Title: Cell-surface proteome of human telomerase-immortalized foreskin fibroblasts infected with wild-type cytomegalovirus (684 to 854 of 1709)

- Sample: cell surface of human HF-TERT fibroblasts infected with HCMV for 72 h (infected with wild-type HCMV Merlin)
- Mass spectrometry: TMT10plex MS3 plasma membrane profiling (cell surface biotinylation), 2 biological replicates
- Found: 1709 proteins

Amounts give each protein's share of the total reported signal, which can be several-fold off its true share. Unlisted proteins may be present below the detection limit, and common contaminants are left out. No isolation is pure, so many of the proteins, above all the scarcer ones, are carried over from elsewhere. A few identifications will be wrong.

684. F3 (Tissue factor) [P13726] — 0.021%, usual location: membrane and secreted
685. ISG15 (Ubiquitin-like protein ISG15) [P05161] — 0.021%, usual location: cytoplasm and secreted
686. IFNGR1 (Interferon gamma receptor 1) [P15260] — 0.021%, usual location: cell membrane
687. HNRNPR (Heterogeneous nuclear ribonucleoprotein R) [O43390] — 0.021%, usual location: nucleus and microsome
688. PTPRS (Receptor-type tyrosine-protein phosphatase S) [Q13332] — 0.021%, usual location: cell membrane and cell projection
689. HK1 (Hexokinase-1) [P19367] — 0.021%, usual location: mitochondrion and cytoplasm
690. MFSD6 (Major facilitator superfamily domain-containing protein 6) [Q6ZSS7] — 0.021%, usual location: membrane
691. EPCAM (Epithelial cell adhesion molecule) [P16422] — 0.021%, usual location: lateral cell membrane and cell junction
692. AKAP17A (A-kinase anchor protein 17A) [Q02040] — 0.021%, usual location: nucleus
693. CD81 (CD81 antigen) [P60033] — 0.021%, usual location: cell membrane and basolateral cell membrane
694. ATG9A (Autophagy-related protein 9A) [Q7Z3C6] — 0.021%, usual location: preautophagosomal structure membrane and cytoplasmic vesicle
695. ACAA2 (3-ketoacyl-CoA thiolase, mitochondrial) [P42765] — 0.021%, usual location: mitochondrion
696. SF3B1 (Splicing factor 3B subunit 1) [O75533] — 0.021%, usual location: nucleus
697. VCL (Vinculin) [P18206] — 0.021%, usual location: cell membrane and cell junction
698. DDX17 (Probable ATP-dependent RNA helicase DDX17) [Q92841] — 0.021%, usual location: nucleus and nucleolus
699. RPL36A (Large ribosomal subunit protein eL42) [P83881] — 0.021%, usual location: cytoplasm
700. ATP13A3 (Polyamine-transporting ATPase 13A3) [Q9H7F0] — 0.02%, usual location: recycling endosome membrane and early endosome membrane
701. MTHFD1 (C-1-tetrahydrofolate synthase, cytoplasmic) [P11586] — 0.02%, usual location: cytoplasm
702. KPNA2 (Importin subunit alpha-1) [P52292] — 0.02%, usual location: cytoplasm and nucleus
703. PLAA (Phospholipase A-2-activating protein) [Q9Y263] — 0.02%, usual location: nucleus and cytoplasm
704. MIA3 (Transport and Golgi organization protein 1 homolog) [Q5JRA6] — 0.02%, usual location: endoplasmic reticulum
705. SFN (14-3-3 protein sigma) [P31947] — 0.02%, usual location: cytoplasm and nucleus
706. LIPG (Endothelial lipase) [Q9Y5X9] — 0.02%, usual location: secreted
707. RPS13 (Small ribosomal subunit protein uS15) [P62277] — 0.02%, usual location: cytoplasm and nucleus
708. SLC6A6 (Sodium- and chloride-dependent taurine transporter) [P31641] — 0.02%, usual location: cell membrane
709. STXBP2 (Syntaxin-binding protein 2) [Q15833] — 0.02%
710. DNAH17 (Dynein axonemal heavy chain 17) [Q9UFH2] — 0.02%, usual location: cytoplasm and cytoskeleton
711. H1-5 (Histone H1.5) [P16401] — 0.02%, usual location: nucleus and chromosome
712. ATP6AP1 (V-type proton ATPase subunit S1) [Q15904] — 0.02%, usual location: endoplasmic reticulum and cytoplasmic vesicle
713. AMIGO2 (Amphoterin-induced protein 2) [Q86SJ2] — 0.02%, usual location: cell membrane and nucleus
714. STT3B (Dolichyl-diphosphooligosaccharide--protein glycosyltransferase subunit STT3B) [Q8TCJ2] — 0.02%, usual location: endoplasmic reticulum
715. UL116 (Uncharacterized protein UL116) [Q6SW34] from Human cytomegalovirus — 0.02%
716. DBN1 (Drebrin) [Q16643] — 0.02%, usual location: cytoplasm and cell projection
717. VAPA (Vesicle-associated membrane protein-associated protein A) [Q9P0L0] — 0.02%, usual location: endoplasmic reticulum and cell membrane
718. SYNCRIP (Heterogeneous nuclear ribonucleoprotein Q) [O60506] — 0.02%, usual location: cytoplasm and microsome
719. PGAP6 (Post-GPI attachment to proteins factor 6) [Q9HCN3] — 0.02%, usual location: cell membrane and lysosome
720. SCAMP3 (Secretory carrier-associated membrane protein 3) [O14828] — 0.02%, usual location: membrane
721. RPS20 (Small ribosomal subunit protein uS10) [P60866] — 0.02%, usual location: cytoplasm
722. PREB (Guanine nucleotide-exchange factor SEC12) [Q9HCU5] — 0.02%, usual location: endoplasmic reticulum and nucleus
723. S100A11 (Protein S100-A11) [P31949] — 0.02%, usual location: cytoplasm and nucleus
724. YWHAG (14-3-3 protein gamma) [P61981] — 0.019%, usual location: cytoplasm and cytosol
725. JAM3 (Junctional adhesion molecule C) [Q9BX67] — 0.019%, usual location: cell membrane and cell junction
726. GARS1 (Glycine--tRNA ligase) [P41250] — 0.019%, usual location: cytoplasm and cell projection
727. ADAM15 (Disintegrin and metalloproteinase domain-containing protein 15) [Q13444] — 0.019%, usual location: endomembrane system and cell junction
728. ABCD3 (ATP-binding cassette sub-family D member 3) [P28288] — 0.019%, usual location: peroxisome
729. TSPAN6 (Tetraspanin-6) [O43657] — 0.019%, usual location: membrane
730. LAYN (Layilin) [Q6UX15] — 0.019%, usual location: membrane
731. LIMS1 (LIM and senescent cell antigen-like-containing domain protein 1) [P48059] — 0.019%, usual location: cell junction and focal adhesion
732. FZD8 (Frizzled-8) [Q9H461] — 0.019%, usual location: membrane and Golgi
733. USP7 (Ubiquitin carboxyl-terminal hydrolase 7) [Q93009] — 0.019%, usual location: nucleus and cytoplasm
734. HMGA2 (High mobility group protein HMGI-C) [P52926] — 0.019%, usual location: nucleus
735. FZD2 (Frizzled-2) [Q14332] — 0.019%, usual location: membrane and cell membrane
736. ZZEF1 (Zinc finger ZZ-type and EF-hand domain-containing protein 1) [O43149] — 0.019%
737. IGFBP3 (Insulin-like growth factor-binding protein 3) [P17936] — 0.019%, usual location: secreted and nucleus
738. DHX15 (ATP-dependent RNA helicase DHX15) [O43143] — 0.019%, usual location: nucleus and nucleolus
739. UL123 (Immediate early protein IE1) [F5HCM1] from Human cytomegalovirus — 0.019%, usual location: host nucleus
740. ERAP1 (Endoplasmic reticulum aminopeptidase 1) [Q9NZ08] — 0.019%, usual location: endoplasmic reticulum
741. EIF4B (Eukaryotic translation initiation factor 4B) [P23588] — 0.019%
742. LONP1 (Lon protease homolog, mitochondrial) [P36776] — 0.019%, usual location: mitochondrion
743. TPM1 (Tropomyosin alpha-1 chain) [P09493] — 0.019%, usual location: cytoplasm and cytoskeleton
744. LNPEP (Leucyl-cystinyl aminopeptidase) [Q9UIQ6] — 0.019%, usual location: cell membrane and secreted
745. ACOT7 (Cytosolic acyl coenzyme A thioester hydrolase) [O00154] — 0.019%, usual location: cytoplasm and cytosol
746. DCHS1 (Protocadherin-16) [Q96JQ0] — 0.019%, usual location: cell membrane
747. NGFR (Tumor necrosis factor receptor superfamily member 16) [P08138] — 0.019%, usual location: cell membrane and cytoplasm
748. CAD (Multifunctional protein CAD) [P27708] — 0.019%, usual location: cytoplasm and nucleus
749. GLUD1 (Glutamate dehydrogenase 1, mitochondrial) [P00367] — 0.018%, usual location: mitochondrion and endoplasmic reticulum
750. HMGCS1 (Hydroxymethylglutaryl-CoA synthase, cytoplasmic) [Q01581] — 0.018%, usual location: cytoplasm
751. NPEPPS (Puromycin-sensitive aminopeptidase) [P55786] — 0.018%, usual location: cytoplasm and cytosol
752. HSPB1 (Heat shock protein beta-1) [P04792] — 0.018%, usual location: cytoplasm and nucleus
753. HNRNPH1 (Heterogeneous nuclear ribonucleoprotein H) [P31943] — 0.018%, usual location: nucleus and nucleoplasm
754. SGPL1 (Sphingosine-1-phosphate lyase 1) [O95470] — 0.018%, usual location: endoplasmic reticulum
755. TMEM214 (Transmembrane protein 214) [Q6NUQ4] — 0.018%, usual location: endoplasmic reticulum
756. TIMP1 (Metalloproteinase inhibitor 1) [P01033] — 0.018%, usual location: secreted
757. LMAN2 (Vesicular integral-membrane protein VIP36) [Q12907] — 0.018%, usual location: endoplasmic reticulum and Golgi
758. AKR1B1 (Aldo-keto reductase family 1 member B1) [P15121] — 0.018%, usual location: cytoplasm
759. PRPF8 (Pre-mRNA-processing-splicing factor 8) [Q6P2Q9] — 0.018%, usual location: nucleus
760. RSL1D1 (Ribosomal L1 domain-containing protein 1) [O76021] — 0.018%, usual location: nucleus and nucleolus
761. TOMM70 (Mitochondrial import receptor subunit TOM70) [O94826] — 0.018%, usual location: mitochondrion
762. TUBB2A (Tubulin beta-2A chain) [Q13885] — 0.018%, usual location: cytoplasm and cytoskeleton
763. ATP6V1H (V-type proton ATPase subunit H) [Q9UI12] — 0.018%, usual location: cytoplasmic vesicle and clathrin-coated vesicle membrane
764. PCDH18 (Protocadherin-18) [Q9HCL0] — 0.018%, usual location: cell membrane
765. CAPZB (F-actin-capping protein subunit beta) [P47756] — 0.018%, usual location: cytoplasm and cytoskeleton
766. LGALS3BP (Galectin-3-binding protein) [Q08380] — 0.018%, usual location: secreted and extracellular space
767. PRRC2C (Protein PRRC2C) [Q9Y520] — 0.018%, usual location: cytoplasm and stress granule
768. KIAA1549 (UPF0606 protein KIAA1549) [Q9HCM3] — 0.018%, usual location: membrane and cell projection
769. XPO5 (Exportin-5) [Q9HAV4] — 0.018%, usual location: nucleus and cytoplasm
770. SLC39A8 (Metal cation symporter ZIP8) [Q9C0K1] — 0.018%, usual location: cell membrane and lysosome
771. EIF5A (Eukaryotic translation initiation factor 5A-1) [P63241] — 0.018%, usual location: cytoplasm and nucleus
772. SLC5A3 (Sodium/myo-inositol cotransporter) [P53794] — 0.018%, usual location: apical cell membrane and basolateral cell membrane
773. NARS1 (Asparagine--tRNA ligase, cytoplasmic) [O43776] — 0.018%, usual location: cytoplasm
774. GPR108 (Protein GPR108) [Q9NPR9] — 0.018%, usual location: Golgi
775. IGF2BP3 (Insulin-like growth factor 2 mRNA-binding protein 3) [O00425] — 0.018%, usual location: nucleus and cytoplasm
776. XRCC6 (X-ray repair cross-complementing protein 6) [P12956] — 0.018%, usual location: nucleus and chromosome
777. ALDH1L2 (Mitochondrial 10-formyltetrahydrofolate dehydrogenase) [Q3SY69] — 0.017%, usual location: mitochondrion
778. ULBP3 (UL16-binding protein 3) [Q9BZM4] — 0.017%, usual location: cell membrane
779. PLAT (Tissue-type plasminogen activator) [P00750] — 0.017%, usual location: secreted and extracellular space
780. TECR (Very-long-chain enoyl-CoA reductase) [Q9NZ01] — 0.017%, usual location: endoplasmic reticulum
781. RPL7 (Large ribosomal subunit protein uL30) [P18124] — 0.017%, usual location: cytoplasm
782. DCTN1 (Dynactin subunit 1) [Q14203] — 0.017%, usual location: cytoplasm and cytoskeleton
783. LUM (Lumican) [P51884] — 0.017%, usual location: secreted and extracellular space
784. PPIB (Peptidyl-prolyl cis-trans isomerase B) [P23284] — 0.017%, usual location: virion and endoplasmic reticulum
785. UL97 (Serine/threonine protein kinase UL97) [Q6SW46] from Human cytomegalovirus — 0.017%, usual location: virion
786. ATP5MC2 (ATP synthase F(0) complex subunit C2, mitochondrial) [Q06055] — 0.017%, usual location: mitochondrion
787. RPS26 (Small ribosomal subunit protein eS26) [P62854] — 0.017%, usual location: cytoplasm and cytosol
788. ROR2 (Tyrosine-protein kinase transmembrane receptor ROR2) [Q01974] — 0.017%, usual location: cell membrane
789. IGFBP5 (Insulin-like growth factor-binding protein 5) [P24593] — 0.017%, usual location: secreted and cytoplasm
790. SLC52A2 (Solute carrier family 52, riboflavin transporter, member 2) [Q9HAB3] — 0.017%, usual location: cell membrane
791. ADGRG6 (Adhesion G-protein coupled receptor G6) [Q86SQ4] — 0.017%, usual location: cell membrane
792. TMEM132A (Transmembrane protein 132A) [Q24JP5] — 0.017%, usual location: Golgi and endoplasmic reticulum
793. UL32 (Tegument protein pp150) [Q6SW99] from Human cytomegalovirus — 0.017%, usual location: virion tegument and host cytoplasm
794. HTRA1 (Serine protease HTRA1) [Q92743] — 0.017%, usual location: cell membrane and secreted
795. NID1 (Nidogen-1) [P14543] — 0.017%, usual location: secreted and extracellular space
796. TMED1 (Transmembrane emp24 domain-containing protein 1) [Q13445] — 0.017%, usual location: cell membrane and endoplasmic reticulum
797. OSBP (Oxysterol-binding protein 1) [P22059] — 0.017%, usual location: cytoplasm and cytosol
798. SLC4A3 (Anion exchange protein 3) [P48751] — 0.016%, usual location: cell membrane
799. SLCO4A1 (Solute carrier organic anion transporter family member 4A1) [Q96BD0] — 0.016%, usual location: cell membrane
800. SLC25A6 (ADP/ATP translocase 3) [P12236] — 0.016%, usual location: mitochondrion and membrane
801. ALDOA (Fructose-bisphosphate aldolase A) [P04075] — 0.016%, usual location: cytoplasm and myofibril
802. AP1G1 (AP-1 complex subunit gamma-1) [O43747] — 0.016%, usual location: Golgi and cytoplasmic vesicle
803. UPF1 (Regulator of nonsense transcripts 1) [Q92900] — 0.016%, usual location: cytoplasm and p-body
804. TRHDE (Thyrotropin-releasing hormone-degrading ectoenzyme) [Q9UKU6] — 0.016%, usual location: membrane
805. IARS1 (Isoleucine--tRNA ligase, cytoplasmic) [P41252] — 0.016%, usual location: cytoplasm and cytosol
806. SLC38A5 (Sodium-coupled neutral amino acid transporter 5) [Q8WUX1] — 0.016%, usual location: cell membrane
807. MYBBP1A (Myb-binding protein 1A) [Q9BQG0] — 0.016%, usual location: cytoplasm and nucleus
808. PRSS23 (Serine protease 23) [O95084] — 0.016%, usual location: secreted
809. PFN2 (Profilin-2) [P35080] — 0.016%, usual location: cytoplasm and cytoskeleton
810. SLC22A4 (Solute carrier family 22 member 4) [Q9H015] — 0.016%, usual location: apical cell membrane and basal cell membrane
811. DDX5 (Probable ATP-dependent RNA helicase DDX5) [P17844] — 0.016%, usual location: nucleus and nucleolus
812. ALDH3A2 (Aldehyde dehydrogenase family 3 member A2) [P51648] — 0.016%, usual location: microsome membrane and endoplasmic reticulum
813. UL80 (Capsid scaffolding protein) [Q6SW62] from Human cytomegalovirus — 0.016%, usual location: host cytoplasm and host nucleus
814. BMP1 (Bone morphogenetic protein 1) [P13497] — 0.016%, usual location: Golgi and secreted
815. GFPT1 (Glutamine--fructose-6-phosphate aminotransferase [isomerizing] 1) [Q06210] — 0.016%
816. TIMP3 (Metalloproteinase inhibitor 3) [P35625] — 0.016%, usual location: secreted and extracellular space
817. SEL1L (Protein sel-1 homolog 1) [Q9UBV2] — 0.016%, usual location: endoplasmic reticulum
818. FXR1 (RNA-binding protein FXR1) [P51114] — 0.016%, usual location: cytoplasm and cytoplasmic ribonucleoprotein granule
819. UL37 (UL37 immediate early glycoprotein) [Q6SW94] from Human cytomegalovirus — 0.016%, usual location: host membrane and host endoplasmic reticulum membrane
820. FKBP4 (Peptidyl-prolyl cis-trans isomerase FKBP4) [Q02790] — 0.016%, usual location: cytoplasm and cytosol
821. UBA6 (Ubiquitin-like modifier-activating enzyme 6) [A0AVT1] — 0.016%
822. SLC4A4 (Electrogenic sodium bicarbonate cotransporter 1) [Q9Y6R1] — 0.016%, usual location: basolateral cell membrane and cell membrane
823. UQCRC1 (Cytochrome b-c1 complex subunit 1, mitochondrial) [P31930] — 0.016%, usual location: mitochondrion
824. UL54 (DNA polymerase catalytic subunit) [Q6SW77] from Human cytomegalovirus — 0.016%, usual location: host nucleus
825. GSPT1 (Eukaryotic peptide chain release factor GTP-binding subunit ERF3A) [P15170] — 0.016%
826. S100A10 (Protein S100-A10) [P60903] — 0.016%
827. TNPO2 (Transportin-2) [O14787] — 0.016%, usual location: cytoplasm and nucleus
828. STAT1 (Signal transducer and activator of transcription 1-alpha/beta) [P42224] — 0.016%, usual location: cytoplasm and nucleus
829. SLC16A2 (Monocarboxylate transporter 8) [P36021] — 0.015%, usual location: cell membrane and apical cell membrane
830. PNISR (Arginine/serine-rich protein PNISR) [Q8TF01] — 0.015%, usual location: nucleus
831. PPIL4 (Peptidyl-prolyl cis-trans isomerase-like 4) [Q8WUA2] — 0.015%, usual location: nucleus
832. COL4A1 (Collagen alpha-1(IV) chain) [P02462] — 0.015%, usual location: secreted and extracellular space
833. SEC23IP (SEC23-interacting protein) [Q9Y6Y8] — 0.015%, usual location: cytoplasmic vesicle and copii-coated vesicle membrane
834. TNFRSF21 (Tumor necrosis factor receptor superfamily member 21) [O75509] — 0.015%, usual location: cell membrane
835. PDS5B (Sister chromatid cohesion protein PDS5 homolog B) [Q9NTI5] — 0.015%, usual location: nucleus
836. MOXD1 (DBH-like monooxygenase protein 1) [Q6UVY6] — 0.015%, usual location: endoplasmic reticulum
837. AP2M1 (AP-2 complex subunit mu) [Q96CW1] — 0.015%, usual location: cell membrane and membrane
838. RRP12 (RRP12-like protein) [Q5JTH9] — 0.015%, usual location: nucleus and nucleolus
839. ULBP2 (UL16-binding protein 2) [Q9BZM5] — 0.015%, usual location: cell membrane and endoplasmic reticulum
840. MAN1B1 (Endoplasmic reticulum mannosyl-oligosaccharide 1,2-alpha-mannosidase) [Q9UKM7] — 0.015%, usual location: endoplasmic reticulum
841. HNRNPL (Heterogeneous nuclear ribonucleoprotein L) [P14866] — 0.015%, usual location: nucleus and nucleoplasm
842. MDH2 (Malate dehydrogenase, mitochondrial) [P40926] — 0.015%, usual location: mitochondrion
843. HNRNPM (Heterogeneous nuclear ribonucleoprotein M) [P52272] — 0.015%, usual location: nucleus and nucleolus
844. GPATCH8 (G patch domain-containing protein 8) [Q9UKJ3] — 0.015%
845. HLCS (Biotin--protein ligase) [P50747] — 0.015%, usual location: cytoplasm and mitochondrion
846. PDLIM5 (PDZ and LIM domain protein 5) [Q96HC4] — 0.015%, usual location: postsynaptic density and presynapse
847. IL27RA (Interleukin-27 receptor subunit alpha) [Q6UWB1] — 0.015%, usual location: membrane
848. UL136 (Protein UL136) [F5HF35] from Human cytomegalovirus — 0.015%, usual location: host membrane
849. PSMD1 (26S proteasome non-ATPase regulatory subunit 1) [Q99460] — 0.015%
850. ABCB1 (ATP-dependent translocase ABCB1) [P08183] — 0.015%, usual location: cell membrane and apical cell membrane
851. RPL32 (Large ribosomal subunit protein eL32) [P62910] — 0.015%, usual location: cytoplasm
852. RPS27 (Small ribosomal subunit protein eS27) [P42677] — 0.015%, usual location: cytoplasm and nucleus
853. PABPC1 (Polyadenylate-binding protein 1) [P11940] — 0.015%, usual location: cytoplasm and stress granule
854. PRMT1 (Protein arginine N-methyltransferase 1) [Q99873] — 0.015%, usual location: nucleus and nucleoplasm